## Sus scrofa ADCY6, Uncharacterized protein [ENSSSCP00000000182]

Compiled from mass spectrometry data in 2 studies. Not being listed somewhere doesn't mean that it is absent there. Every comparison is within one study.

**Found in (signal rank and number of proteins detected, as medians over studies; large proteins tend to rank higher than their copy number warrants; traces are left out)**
right ventricle  no. 1300 of 5000 (1 study)
left atrium  no. 1500 of 5200 (1 study)
left ventricle  no. 1600 of 5000 (1 study)
right atrium  no. 1900 of 5200 (1 study)
heart left ventricle  no. 2200 of 3500 (1 study)